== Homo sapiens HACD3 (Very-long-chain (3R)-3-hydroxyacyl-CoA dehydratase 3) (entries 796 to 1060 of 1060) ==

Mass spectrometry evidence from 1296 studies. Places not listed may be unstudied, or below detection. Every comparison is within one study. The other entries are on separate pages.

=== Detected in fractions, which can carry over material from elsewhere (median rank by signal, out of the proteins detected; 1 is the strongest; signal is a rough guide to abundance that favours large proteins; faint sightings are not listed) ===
SH-SY5Y cells, plasma membrane: rank 360 of 4600 (1 study)
HAP1 cells, mitochondria: rank 280 of 2700 (1 study)
HEK293 cells, soluble fraction: rank 360 of 4300 (1 study)
rhabdomyosarcoma cells, membranes: rank 370 of 4500 (1 study)
HEK293 cells, mitochondria: rank 330 of 3400 (5 studies, 190 to 460)
K562 cells, mitochondria insoluble fraction: rank 300 of 2700 (1 study)
brain white matter, myelin: rank 410 of 4600 (1 study)
Huh7 cells, polysomes: rank 190 of 990 (1 study)
MM.1S cells, cell surface: rank 330 of 2900 (1 study)
T128 cells, cell surface: rank 330 of 2800 (1 study)
HEK293 cells, chromatin: rank 420 of 4500 (1 study)
Caco-2 cells, membranes: rank 320 of 2600 (1 study)
SH-SY5Y cells, cell surface: rank 310 of 2300 (1 study)
Huh7 cells, polysomes (Homo sapiens with Zika virus): rank 200 of 960 (1 study)
Ewing sarcoma xenograft tumors, plasma membrane (Homo sapiens with Mus musculus): rank 280 of 1800 (1 study)
virions (Zaire ebolavirus with Homo sapiens): rank 370 of 3300 (1 study)
PNT2 cells, membranes: rank 360 of 3000 (1 study)
glioblastoma cells, mitochondria-associated membranes: rank 570 of 7500 (1 study)
Huh7 cells, polysomes (Homo sapiens with Dengue virus): rank 200 of 880 (1 study)
PC-3 cells, membranes: rank 450 of 4600 (1 study)
Huh7 cells, polysomes (Homo sapiens with Poliovirus): rank 210 of 990 (1 study)
HEK293T cells, microsomes: rank 550 of 6400 (1 study)
HEK293 cells, polysome fractions 11-20: rank 330 of 2300 (1 study)
SK-N-AS cells, plasma membrane: rank 460 of 4400 (1 study)
induced pluripotent stem cells, mitochondria-enriched membranes: rank 420 of 3300 (1 study)
IMR-90 cells, soluble fraction: rank 610 of 7100 (1 study)
HepG2 cells, mitochondria: rank 300 of 1700 (1 study)
RPMI 8226 cells, cell surface: rank 400 of 2900 (2 studies, 250 to 560)
HEK293T cells, FUS droplets: rank 370 of 2400 (1 study)
SK-N-BE(2)-C cells, plasma membrane: rank 540 of 4900 (1 study)
fibroblasts, mitochondria-enriched membranes: rank 430 of 3100 (1 study)
kidney organoids, cellular fraction: rank 510 of 4100 (1 study)
myeloma cell lines, cell surface: rank 230 of 850 (1 study)
NCCIT cells, membranes: rank 470 of 3400 (1 study)
glioblastoma cells, culture medium: rank 380 of 2300 (1 study)
brain microvessels, microvessels: rank 330 of 1600 (1 study)
lung, extracellular vesicles: rank 350 of 1800 (1 study)
HEK293T cells, lysosomes: rank 440 of 2700 (1 study)
16HBE14o- cells, microvesicles: rank 520 of 3800 (1 study)
HEK293 cells, Sarkosyl-soluble fraction: rank 510 of 3300 (1 study)
naive pluripotent stem cells, chromatin: rank 670 of 5600 (1 study)
iPSC-derived cortical neurons, insoluble fraction: rank 510 of 3200 (1 study)
umbilical vein endothelial cells, mitochondria: rank 480 of 2900 (1 study)
kidney tubulointerstitium, cellular fraction: rank 420 of 2000 (1 study)
ascites, extracellular vesicles: rank 510 of 2900 (1 study)
cerebral cortex, microvessels: rank 740 of 6100 (1 study)
iPSC-derived cardiac fibroblast matrix, decellularized extracellular matrix: rank 720 of 5700 (1 study)
K562 cells, mitochondria soluble fraction: rank 450 of 2200 (1 study)
adipocytes, mitochondria: rank 430 of 2000 (1 study)
AMO-1 cells, cell surface: rank 530 of 3000 (2 studies, 370 to 700)
KBM-7 cells, chromatin: rank 560 of 3200 (1 study)
MRC-5 cells, membranes: rank 520 of 2800 (1 study)
liver, low-speed pellet: rank 590 of 3600 (1 study)
HEK293F cells, cytoplasm: rank 760 of 5700 (1 study)
umbilical vein endothelial cells, mitochondria (Homo sapiens with Acinetobacter baumannii): rank 510 of 2600 (1 study)
SK-BR-3 cells, membranes: rank 500 of 2500 (1 study)
HCT116 cells, mitochondria: rank 540 of 2700 (1 study)
myoblasts, membranes: rank 570 of 3000 (1 study)
U2OS cells, mitochondria: rank 480 of 2100 (1 study)
dermal fibroblasts, extracellular matrix: rank 390 of 1400 (1 study)
HEK293F cells, nucleus: rank 760 of 5100 (1 study)
glomerulus, cellular fraction: rank 500 of 2300 (1 study)
RT4 cells, amyloid fraction: rank 390 of 1300 (1 study)
HCT116 cells, nucleus: rank 640 of 3500 (3 studies, 610 to 970)
RS4;11 cells, cell surface: rank 560 of 2600 (1 study)
BEL-1 cells, cell surface: rank 530 of 2300 (1 study)
ARPE-19 cells, late endosomes: rank 540 of 2400 (1 study)
HCT116 cells, membranes: rank 700 of 3800 (1 study)
substantia nigra, neuromelanin granules: rank 490 of 1800 (1 study)
middle frontal gyrus, membranes: rank 480 of 1700 (1 study)
angular gyrus, Sarkosyl-soluble fraction: rank 760 of 4000 (1 study)
fetal cortex cerebroids, soluble ECM fraction: rank 640 of 2800 (1 study)
retina, RIPA buffer extract: rank 810 of 4600 (1 study)
HEK293F cells, sucrose cushion pellet: rank 550 of 2000 (1 study)
foreskin fibroblasts, nucleus: rank 810 of 4500 (1 study)
frontal cortex, sarkosyl-insoluble fraction: rank 560 of 2100 (1 study)
P493-6 cells, membranes: rank 640 of 2700 (1 study)
pancreatic stellate cells, cell surface: rank 520 of 1800 (1 study)
BEAS-2B cells, cytoplasm: rank 770 of 3800 (1 study)
BV-173 cells, cell surface: rank 640 of 2500 (1 study)
NCI-H358 cells in decellularized lung scaffold, extracellular matrix extract (Homo sapiens with Rattus norvegicus): rank 700 of 3000 (1 study)
kidney organoids, extracellular matrix: rank 780 of 3500 (1 study)
TOM-1 cells, cell surface: rank 650 of 2300 (1 study)
ARPE-19 cells, early endosomes: rank 740 of 2600 (1 study)
vascular smooth muscle cells, extracellular vesicles: rank 920 of 3900 (1 study)
SH-SY5Y cells, mitochondria: rank 810 of 3000 (1 study)
EBV B lymphoblastoid cells, cell surface: rank 780 of 2700 (1 study)
N/TERT keratinocytes, cell surface: rank 810 of 2800 (1 study)
L363 cells, cell surface: rank 840 of 3000 (1 study)
U2OS cells, microtubule-enriched residue: rank 840 of 2800 (1 study)
foreskin fibroblasts, cytoplasm: rank 1200 of 5900 (1 study)
U2OS cells, chromatin: rank 1100 of 4400 (2 studies, 490 to 1700)
plasma cells, cell surface: rank 970 of 3500 (1 study)
engineered vascular tissue, ECM-enriched extract (guanidine): rank 1500 of 7800 (1 study)
16HBE14o- cells, microvesicles (Homo sapiens with Mycobacteroides abscessus): rank 1100 of 4500 (1 study)
cerebral cortex, synaptoneurosomes: rank 1200 of 5400 (1 study)
BEAS-2B cells, nucleus: rank 1000 of 3600 (1 study)
HEK293T cells, extracellular vesicles: rank 1100 of 4200 (1 study)
LS1034 cells, culture medium: rank 1400 of 5700 (1 study)
Huh7 cells, cytoplasm: rank 1400 of 5700 (1 study)
Huh7 cells, nucleus: rank 1200 of 4200 (1 study)
spinal cord, synaptoneurosomes: rank 1400 of 5500 (1 study)
LAPC-4 cells, extracellular vesicles: rank 1600 of 5600 (1 study)
engineered vascular tissue, soluble extract: rank 2000 of 8100 (1 study)

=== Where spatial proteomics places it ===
endoplasmic reticulum: U2OS cells, Flp-In 293 cells, MRC-5 cells, fibroblasts, liver, HEK293 cells, SGBS adipocytes, THP-1 cells, iNeurons, CFBE41o- cells, A549 cells

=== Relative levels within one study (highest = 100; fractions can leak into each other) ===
fractions of HEK293 cells: crude membranes 100, plasma membrane 87, whole 28, cytosol 6
hepatocytes 100, hepatic stellate cells 30, Kupffer cells 24, liver sinusoidal endothelial cells 13
HL-60 cells 100, Kasumi-1 cells 63, UT-7 cells 56, U-937 cells 52, down to OCI-AML2 cells 24
SK-MEL-3 cells 100, RPMI-7951 cells 57, G-361 cells 46, SH-4 cells 45, down to A375 cells 24
embryonic stem cells 100, foreskin fibroblasts 66, 2102Ep cells 44
fractions of trophectoderm stem cells: nanovesicles 100, whole 45, extracellular vesicles 24
U2OS cells 100, HEK293T cells 99, RPE1 cells 84, HCT116 cells 58
PLC/PRF/5 cells 100, Hep3B cells 100, HuH-6 cells 89, SNU-182 cells 86, down to HLE cells 29
MCF7 cells 100, SK-MEL-2 cells 76, LPS141 cells 72, A431 cells 64, down to K562 cells 43
AsPC-1 cells 100, HPAC cells 92, Panc 10.05 cells 82, PANC-1 cells 67, down to SW1990 cells 39
Hep3B cells 100, PLC/PRF/5 cells 100, Huh-6 cells 89, SNU-182 cells 86, down to PH5CH-LTm cells 24
astrocytes 100, GIN8 cells 54, GIN28 cells 44, GIN31 cells 40
CaOV3 cells 100, NIH:OVCAR-3 cells 65, IGROV1 cells 64, A2780 cells 56, down to JHOC-5 cells 21
fractions of neural stem cells: nucleus 100, whole 79, cytosol 48
K562 cells 100, MOLM-16 cells 80, NOMO-1 cells 38
fractions of HEK293T cells: REEP5-positive ER membrane vesicles 100, microsomes 14, whole 6
fractions of HEK293T cells: SEC61b-positive ER membrane vesicles 100, microsomes 8, whole 3
fractions of MDA-MB-231 cells: large extracellular vesicles 100, blebbisomes 55, motile vesicles 34, small extracellular vesicles 6

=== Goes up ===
human 22Rv1 prostate cancer cells vs human RWPE-1 benign prostate epithelial cells | 22Rv1 prostate cancer cells vs benign RWPE-1 cells, both in MEM | 1.8-fold (n=3)
human ASC/TERT1 adipose-derived mesenchymal stem cells carrying an empty vector | osteogenic induction for 14 days vs growth medium (day 0), mock control cells | 4.8-fold (n=3)
human bone marrow-derived mesenchymal stromal cells expanded in culture | adipogenic differentiation (14 days) vs undifferentiated | 1.8-fold (n=5)
surgically resected breast tissue from patients with triple-negative breast cancer | triple-negative breast tumor vs matched adjacent non-tumor tissue | 1.6-fold (n=9)
human cerebral organoids derived from stem cells | day 25 vs day 0 of differentiation | 1.4-fold (n=4)
colorectal adenocarcinoma tissue of colorectal cancer patients vs colonic mucosa of colorectal cancer patients | colorectal adenocarcinoma vs matched benign colonic mucosa | 1.9-fold (n=15)
10-week cortical organoids differentiated from human induced pluripotent stem cells vs human induced pluripotent stem cells (UCLiOO017-A-1 line) | cortical organoids (IDMA medium) vs undifferentiated iPSCs | 1.6-fold (n=3)
human neocortex-derived neuroepithelial stem cell cultures | 90 days of differentiation vs undifferentiated stem cells | 1.9-fold (n=3)
human neocortex-derived neuroepithelial stem cell cultures | 120 days of differentiation vs undifferentiated stem cells | 1.8-fold (n=2)
esophageal biopsies from humans | Barrett's esophagus vs normal esophagus | 2-fold (n=5)
human HEK293T cells | chronic heat stress 39 °C for 4 days vs 37 °C, wild type | 1.6-fold (n=3)
human HEK293T cells | MG132 vs DMSO in complete medium | 3.4-fold (n=4)
human HEK293T cells | MG132 vs DMSO in cysteine-free medium | 6.2-fold (n=4)
human HFF-1 foreskin fibroblasts | HCMV infection (72 h) vs mock, in wild-type cells | 1.5-fold (n=4)
human HMC3 microglial cells | narciclasine (24 h) vs DMSO | 1.6-fold (n=3)
human HMC3 microglial cells | Torin2 (24 h) vs DMSO | 1.7-fold (n=3)
human HT-29 colorectal adenocarcinoma cells | 50 µM mitragynine (24 h) vs DMSO vehicle | 1.5-fold (n=5)
induced hepatocytes differentiated from human iPSCs in culture vs human induced pluripotent stem cells | induced hepatocytes vs iPSCs, both control | 1.7-fold (n=5)
human hiPSC-derived Ngn2-induced neurons vs human hiPSCs | Ngn2-induced neurons (18 days) vs hiPSCs | 2.3-fold (n=2)
H9 human embryonic stem cells differentiating into induced neurons by NGN2 induction | day 6 vs day 0 of neuronal differentiation | 1.5-fold (n=2)
H9 human embryonic stem cells differentiating into induced neurons by NGN2 induction | day 8 vs day 0 of neuronal differentiation | 1.6-fold (n=2)
H9 human embryonic stem cells differentiating into induced neurons by NGN2 induction | day 10 vs day 0 of neuronal differentiation | 2.1-fold (n=2)
H9 human embryonic stem cells differentiating into induced neurons by NGN2 induction | day 12 vs day 0 of neuronal differentiation | 2.2-fold (n=2); this study has 2 more such comparisons
human iPSC-derived NGN2-induced glial-free excitatory neurons (igNeurons) differentiated from iPSCs | 9 days of differentiation vs undifferentiated iPSCs | 2.7-fold (n=3)
human iPSC-derived NGN2-induced glial-free excitatory neurons (igNeurons) differentiated from iPSCs | day 40 neurons vs undifferentiated iPSCs | 2.4-fold (n=3)
human H9 embryonic stem cell-derived induced neurons at day 20 of differentiation | ATG12 knockout vs wild type | 1.3-fold (n=4)
human iPSC-derived cells carrying doxycycline-inducible NGN2, cultured feeder-free | day 7 of neuronal induction vs undifferentiated iPSCs | 2.3-fold (n=3)
human iPSC-derived cells carrying doxycycline-inducible NGN2, cultured feeder-free | day 14 of neuronal induction vs undifferentiated iPSCs | 3.1-fold (n=3)
human induced pluripotent stem cells differentiated into keratinocytes in culture | day 17 of differentiation vs day 0 | 1.7-fold (n=5)
human KOLF2.1J iPSCs differentiated into neurons in culture | day 7 of neuronal differentiation vs undifferentiated iPSCs | 3.5-fold (n=5)
human KOLF2.1J iPSCs differentiated into neurons in culture | day 10 of neuronal differentiation vs undifferentiated iPSCs | 2.5-fold (n=5)
human KOLF2.1J iPSCs differentiated into neurons in culture | day 14 of neuronal differentiation vs undifferentiated iPSCs | 2.6-fold (n=5)
human KOLF2.1J iPSCs differentiated into neurons in culture | day 21 of neuronal differentiation vs undifferentiated iPSCs | 2.8-fold (n=5)
human KOLF2.1J iPSCs differentiated into neurons in culture | day 28 of neuronal differentiation vs undifferentiated iPSCs | 3.5-fold (n=5)
human NGN3-inducible iPSC-derived neurons (NGN3m line) differentiated in culture | day 3 vs day 0 of doxycycline-induced NGN3 differentiation | 2-fold (n=3)
human NGN3-inducible iPSC-derived neurons (NGN3m line) differentiated in culture | day 5 vs day 0 of doxycycline-induced NGN3 differentiation | 4.4-fold (n=3)
human NGN3-inducible iPSC-derived neurons (NGN3m line) differentiated in culture | day 5 vs day 3 of doxycycline-induced NGN3 differentiation | 2-fold (n=3)
human Ff-I01 iPSCs differentiated into hepatocyte-like cells in 2D culture | day 4 of differentiation vs day 0 iPSCs | 2.2-fold (n=2)
human Ff-I01 iPSCs differentiated into hepatocyte-like cells in 2D culture | day 7 of differentiation vs day 0 iPSCs | 3.2-fold (n=3)
human Ff-I01 iPSCs differentiated into hepatocyte-like cells in 2D culture | day 9 of differentiation vs day 0 iPSCs | 3.1-fold (n=3)
human Ff-I01 iPSCs differentiated into hepatocyte-like cells in 2D culture | day 11 of differentiation vs day 0 iPSCs | 2.9-fold (n=3); this study has 3 more such comparisons
human K562 cells stably transduced with a lentiviral vector | LIN28A overexpression vs empty vector | 1.3-fold (n=3)
fresh-frozen tumour tissue from patients with liver or bile duct cancers | hepatocellular carcinoma vs intrahepatic cholangiocarcinoma on normal liver | 2.2-fold (n=6)
human LNCaP prostate cancer cells vs human RWPE-1 benign prostate epithelial cells | LNCaP prostate cancer cells vs benign RWPE-1 cells, both in MEM | 1.8-fold (n=3)
human LNCaP cells | compound T (48 h) vs DMSO | 1.6-fold (n=3)
human LUHMES cells differentiated towards neurons in culture | day 15 of differentiation vs day 0, wild type | 2.2-fold (n=3)
human MCF-7 breast cancer cells FACS-sorted from 3D spheroids | co-culture with neural progenitor cells vs spheroids alone | 2.2-fold (n=4)
human MCF7 breast cancer cells | long-term estrogen-deprived (LTED) cells in their own estrogen-free medium vs parental cells in normal medium | 1.5-fold (n=3)
human MCF7 breast cancer cells | long-term estrogen deprivation vs parental regular medium | 1.7-fold (n=3)
human MDA-MB-231 breast cancer cells | palbociclib (7 days) vs DMSO, in serum-containing medium | 1.7-fold (n=2)
human MDA-MB-231 breast cancer cells | palbociclib (7 days) vs DMSO, serum-free medium for the last 24 h | 1.5-fold (n=3)
3D neural stem cell spheroids derived from human SBAD2 iPSCs by neural induction vs human SBAD2 induced pluripotent stem cells | day 21 neural stem cells vs day 0 iPSCs | 1.6-fold (n=5)
formalin-fixed paraffin-embedded pancreas tissue from people | acinar cell carcinoma vs normal | 1.7-fold (n=9)
formalin-fixed paraffin-embedded pancreas tissue from people | pancreatoblastoma vs normal | 1.5-fold (n=9)
human PaTu-8902 pancreatic cancer cells | 500 nM brequinar (7 days) vs DMSO | 1.3-fold (n=3)
human PaTu-8902 pancreatic cancer cells | 5 uM brequinar (7 days) vs DMSO | 1.4-fold (n=3)
human ReNcell neural stem cells differentiated into neurons | day 8 vs day 0 of neuronal induction, 2D culture | 2.4-fold (n=2)
human ReNcell neural stem cells differentiated into neurons | day 18 vs day 0 of neuronal induction, 2D culture | 2.9-fold (n=2)
human ReNcell neural stem cells differentiated into neurons | day 3 vs day 0 of neuronal induction, 3D culture | 1.6-fold (n=2)
human ReNcell neural stem cells differentiated into neurons | day 8 vs day 0 of neuronal induction, 3D culture | 2.1-fold (n=2)
human ReNcell neural stem cells differentiated into neurons | day 18 vs day 0 of neuronal induction, 3D culture | 2.1-fold (n=2)
human RPE1 cells arrested in G1 with palbociclib | palbociclib 6 days vs 2 days | 1.5-fold (n=3)
human RPE1 cells arrested in G1 with palbociclib | palbociclib alone (enlarged) vs palbociclib plus Torin1 for 6 days | 1.7-fold (n=3)
human RPE1 cells arrested in G1 with palbociclib | enlarged cells vs contact-inhibited cells, both in palbociclib for 6 days | 1.5-fold (n=3)
human SH-SY5Y neuroblastoma cells | retinoic acid in 10% FBS for 6 days vs undifferentiated | 3-fold (n=3)
human SH-SY5Y neuroblastoma cells | retinoic acid then retinoic acid plus TPA in 10% FBS for 6 days vs undifferentiated | 2.6-fold (n=3)
human SUM159 breast cancer cells | MZ1-resistant vs parental | 2.9-fold (n=4)
undifferentiated human THP-1 monocytic cells | 20 nm ammonium gold nanoparticles (15 µg/mL, 24 h) vs untreated | 1.7-fold (n=3)
human THP-1 cells | Semliki Forest virus infection vs mock | 2.1-fold (n=4)
culture supernatant of human THP-1 cells | TNF plus cycloheximide (24 h) vs before treatment | quantified only in 24 h (n=4)
PMA-differentiated human THP-1 macrophages vs human THP-1 cells | PMA-differentiated M0 macrophages vs undifferentiated THP-1 monocytes | 2.3-fold (n=3)
human U-2 OS osteosarcoma cells | CPSF6 knockdown vs non-silencing control, both at 37 °C | 1.6-fold (n=4)
human U-2 OS osteosarcoma cells | CPSF6 knockdown vs non-silencing control, both at 32 °C | 1.5-fold (n=4)
human U-2 OS osteosarcoma cells | CPSF6 knockdown vs non-silencing control, both at 39 °C | 1.6-fold (n=4)
human U937 promonocytic cells | DON vs untreated | 1.4-fold (n=3)
human U937 promonocytic cells | DON plus prostratin vs untreated | 1.5-fold (n=3)

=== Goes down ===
primary B cells isolated from human peripheral blood and cultured | EBV infection (2 days) vs uninfected | 1.5-fold (n=3)
primary B cells isolated from human peripheral blood and cultured | EBV infection (7 days) vs uninfected | 1.3-fold (n=3)
primary B cells isolated from human peripheral blood and cultured | EBV infection (14 days) vs uninfected | 1.4-fold (n=3)
chromatin fraction of human BLaER1 cells | 24 h after induction vs uninduced, both DMSO vehicle | 1.6-fold (n=3)
chronically stimulated human primary CD8+ T cells expanded in culture | TWS119 (7 µmol/L) vs DMSO | 2.6-fold (n=3)
primary chronic lymphocytic leukemia B cells from peripheral blood of patients, cultured ex vivo | 48 h after BCR stimulation vs before stimulation | 1.7-fold (n=6)
cultured human cells (FamC set) | Torin vs DMSO | 1.4-fold (n=4)
cultured human cells (FamB set) | Torin vs DMSO | 1.3-fold (n=4)
human H9 embryonic stem cell-derived induced neurons at day 12 of differentiation | FAM134C-GFP rescue vs double knockout without rescue | 1.3-fold (n=3)
human iPSC-derived cardiomyocytes | day 60 vs day 5 of maturation, wild type | 3.9-fold (n=3)
human induced pluripotent stem cells differentiated into keratinocytes in culture | passage 0 vs day 17 of differentiation | 1.9-fold (n=5)
human K562 chronic myeloid leukemia cells and their imatinib-resistant derivative ImR | imatinib-resistant ImR vs parental K562, both drug-free | 1.4-fold (n=4)
formalin-fixed paraffin-embedded liver tissue from patients with hepatocellular carcinoma | lymphocyte-rich hepatocellular carcinoma vs adjacent normal tissue | 1.5-fold (n=13)
RIPA-soluble protein fraction of human liver tissue | severe alcohol-related hepatitis vs healthy liver | 1.6-fold (n=11)
RIPA-insoluble protein fraction of human liver tissue | severe alcohol-related hepatitis vs alcohol-related cirrhosis | 2.3-fold (n=11)
human MCF-7 breast cancer cells | FGF2 (24 h) vs control | 1.8-fold (n=3)
WHO grade I meningioma tumour tissue from patients | formalin-fixed paraffin-embedded vs fresh frozen preservation | 1.7-fold (n=8)
primary human myotubes differentiated in culture from skeletal muscle myoblasts in serum-free medium | day 10 vs day 1 of differentiation, with IGF1 | 1.6-fold (n=4)
hSYN1::dTomato-positive cells FACS-sorted from telencephalic organoids grown from human H9 dual reporter stem cells | day 120 vs day 40 in hSYN1::dTomato+ neurons | 1.5-fold (n=3)
human induced pluripotent stem cell-derived retinal pigment epithelium monolayers | 48 h after enzymatic dissociation vs undissociated monolayer | 1.5-fold (n=3)
proteinase K-resistant amyloid-enriched pellet from human RT4 bladder cancer cells | formic acid vs water resuspension of the pellet | 2.8-fold (n=3)
human SKOV3-IP1 ovarian cancer cells | 500 nM decitabine vs untreated | 4-fold (n=3)
sonicate fluid from arthroplasty components removed at revision surgery from people | periprosthetic joint infection vs non-infectious arthroplasty failure | 2-fold (n=24)

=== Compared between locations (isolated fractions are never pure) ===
extracellular vesicles isolated by density gradient from postmortem brain tissue of individuals with Alzheimer's disease | density fraction 4 (endo-lysosomal-enriched EVs) vs fraction 1 (plasma membrane-enriched EVs) | 2-fold higher (n=8)
extracellular vesicles isolated by density gradient from postmortem brain tissue of individuals with Alzheimer's disease | density fraction 8 vs fraction 1 | 2-fold higher (n=5)
archival FFPE triple-negative breast cancer tissue, laser-microdissected cellular neighborhoods | immune-enriched vs tumor-enriched cellular neighborhood | 1.7-fold lower (n=4)
Homo sapiens CD4+ T cells | membrane/organelle fraction vs cytosol, resting cells | 4-fold higher (n=3)
cortical brain tissue of healthy adult humans | isolated cerebral vessels vs bulk cortical tissue | 5.5-fold higher (n=4)
FACS-sorted cells from human cerebral organoids carrying a DCX-YFP reporter | DCX-YFP positive vs negative cells, time point 3 | 7.3-fold lower (n=3)
Homo sapiens | cultured fibroblasts vs cultured keratinocytes | 2.4-fold lower (n=5)
Homo sapiens | embryonic stem cells vs foreskin fibroblasts | 1.5-fold higher (n=3)
Homo sapiens | foreskin fibroblasts vs HS980 embryonic stem cells | 1.5-fold lower (n=3)
Homo sapiens foreskin fibroblasts | nuclear vs cytoplasmic fraction, mock-infected | 2-fold higher (n=3)
Homo sapiens | HCT116 vs HCT15 cells, both with BSA vehicle | 1.7-fold lower (n=6)
human HEK293T cells expressing cleavable epitope-tagged REEP5 | microsomes vs cell lysate | 2.4-fold higher (n=3)
human HEK293T cells expressing cleavable epitope-tagged SEC61b | microsomes vs cell lysate | 2.4-fold higher (n=3)
Homo sapiens | hepatic stellate cells vs hepatocytes | 3-fold lower (n=3)
Homo sapiens | HepG2 cells vs PH5CH hepatocytes | 2-fold higher (n=3)
Homo sapiens | HT-29 cells vs iPSCs | 1.4-fold lower (n=3)
Homo sapiens | HUVECs vs iPSCs | 2.2-fold lower (n=3)
extracellular vesicles from conditioned medium of human Jurkat cells | 100,000 g pellet vs 10,000 g pellet | 2.5-fold lower (n=3)
Homo sapiens | KURAMOCHI vs CAOV3 cells | 2.1-fold lower (n=6)
Homo sapiens | liver sinusoidal endothelial cells vs hepatocytes | 7.5-fold lower (n=3)
extracellular vesicles from human MDA-MB-231 breast cancer cells | MoVes vs small EVs | 5.6-fold higher (n=3)
human neural stem cells | nucleus vs cytosol | 2-fold higher (n=4)
Homo sapiens | islets vs exocrine tissue, non-pregnant | 2.1-fold higher (n=6)
Homo sapiens | stroma vs tumor epithelium | 3-fold lower (n=15)
Homo sapiens trophectoderm stem cells | extracellular vesicles vs whole cell lysate | 1.8-fold lower (n=6)

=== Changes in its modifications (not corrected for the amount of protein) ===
K98 acetylation (Q9P035): human HAP1 cells | MS-275 (3 µM, 24 h) vs untreated | 1.3-fold higher (n=3)
S114 phosphorylation (Q9P035): human HMEC-1 microvascular endothelial cells | cardiac progenitor cell EVs (30 min) vs PBS | 2.6-fold lower (n=3)
S114 phosphorylation (Q9P035): human Jurkat T cells | activation for 15 min vs unstimulated | 6.6-fold higher (n=3)
S114 phosphorylation (Q9P035): human Jurkat T cells | activation for 6 h vs unstimulated | 3.4-fold higher (n=3)
S114 phosphorylation (Q9P035): human Jurkat T cells | activation for 18 h vs unstimulated | 13-fold higher (n=3)
S114 phosphorylation (Q9P035): human RPE1 epithelial cells | DYRK1B-SFB overexpression (doxycycline, 36 h) vs DYRK1B control line | 1.4-fold higher (n=2)
S114 phosphorylation (Q9P035): differentiated human SGBS adipocytes at day 12 | 2 µM rosiglitazone vs solvent control | 16-fold higher (n=4)
S114 phosphorylation (Q9P035): human pluripotent stem cells differentiating into cerebral organoids | 8 days vs 0 min of differentiation | 1.4-fold higher (n=4)
S114 phosphorylation (Q9P035): human SW-480 colorectal adenocarcinoma cells | LB-100 (4 µM, 12 h) vs untreated | 1.5-fold lower (n=4)
S114 phosphorylation (Q9P035): human SW837 colorectal cancer cells | MRTX1257 (72 h) vs DMSO | 1.5-fold lower (n=4)
S135 phosphorylation (Q9P035): human BL-2 Burkitt lymphoma cells | 30 min anti-IgM stimulation vs unstimulated, both with DMSO solvent | 2.2-fold higher (n=2)
S135 phosphorylation (Q9P035): human NCI-H358 lung cancer cells | MRTX1257 (24 h) vs DMSO | 3.9-fold lower (n=4)
S135 phosphorylation (Q9P035): human Jurkat T cells | activation for 6 h vs unstimulated | 2.3-fold higher (n=3)
S135 phosphorylation (Q9P035): human Jurkat T cells | activation for 18 h vs unstimulated | 2.9-fold higher (n=3)
S135 phosphorylation (Q9P035): human OE19 oesophageal adenocarcinoma cells | lapatinib (24 h) vs DMSO | 2.5-fold lower (n=3)
S135 phosphorylation (Q9P035): human PANC-1 pancreatic carcinoma cells | vvDD-IL2 vaccinia virus infection vs mock | 2.1-fold higher (n=4)
S135 phosphorylation (Q9P035): human retinal pigment epithelial cells | USP7 inhibitor (2 h) vs untreated | 1.4-fold lower (n=3)
S135 phosphorylation (Q9P035): human retinal pigment epithelial cells | USP7 inhibitor (4 h) vs untreated | 1.4-fold lower (n=2)